MAGEA8 Melanoma-associated antigen 8 in Homo sapiens

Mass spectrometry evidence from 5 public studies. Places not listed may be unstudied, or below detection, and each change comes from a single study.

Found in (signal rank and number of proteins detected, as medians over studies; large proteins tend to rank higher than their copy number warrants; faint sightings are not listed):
- C-33 A cells: no. 280 of 1400 (1 study)
- U2OS cells: no. 3400 of 8200 (2 studies, 2900 to 3900)

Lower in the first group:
- cultured human cells (FamB set); Torin plus ATR inhibitor vs Torin alone: 1.5× (n=4)
- formalin-fixed paraffin-embedded testis biopsies from men with azoospermia; Sertoli cell only syndrome vs obstructive azoospermia with normal spermatogenesis: 8.6× (n=9)